Xenopus tropicalis krt23, Keratin 23

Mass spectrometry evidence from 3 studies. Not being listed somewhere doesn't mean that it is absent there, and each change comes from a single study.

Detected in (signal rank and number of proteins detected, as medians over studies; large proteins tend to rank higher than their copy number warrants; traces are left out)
- stratum corneum — rank 120 of 290 (1 study)
- toe tip with claw — rank 940 of 2100 (1 study)
- back skin — rank 940 of 2100 (1 study)
- toe tip — rank 1100 of 2300 (1 study)

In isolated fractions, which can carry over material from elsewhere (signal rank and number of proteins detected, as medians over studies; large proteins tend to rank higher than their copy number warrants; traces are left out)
- skin, stratum corneum — rank 110 of 1200 (1 study)